Cricetulus griseus I79_014170 Lysosomal alpha-glucosidase [G3HTE5]

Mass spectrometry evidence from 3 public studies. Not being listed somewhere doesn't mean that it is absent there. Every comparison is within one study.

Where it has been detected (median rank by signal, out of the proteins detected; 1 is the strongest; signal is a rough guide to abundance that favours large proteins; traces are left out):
- CHO cells; rank 550 of 1100 (1 study)

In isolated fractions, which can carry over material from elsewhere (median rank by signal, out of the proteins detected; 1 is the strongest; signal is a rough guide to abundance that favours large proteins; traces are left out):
- CHO cells, subcellular fractions pooled; rank 230 of 4600 (1 study)

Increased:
- day 7 vs day 3 of fed-batch cultivation [CHO-K1 cells from 2 L bioreactor fed-batch cultivations]: 1.7x (n=3)